**Solanum lycopersicum Monodehydroascorbate reductase (AFRR)**

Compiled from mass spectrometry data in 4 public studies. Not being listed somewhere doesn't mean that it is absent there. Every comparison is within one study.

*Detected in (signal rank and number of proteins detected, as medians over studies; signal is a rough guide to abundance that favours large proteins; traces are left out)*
  xylem sap — rank 72 of 340 (1 study)
  stamen — rank 180 of 2100 (1 study)
  leaf — rank 240 of 2100 (1 study)
  xylem sap (Solanum lycopersicum with Fusarium oxysporum) — rank 100 of 360 (1 study)

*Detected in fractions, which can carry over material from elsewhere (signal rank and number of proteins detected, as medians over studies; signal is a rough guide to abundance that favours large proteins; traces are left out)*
  phloem exudate — rank 47 of 1900 (1 study)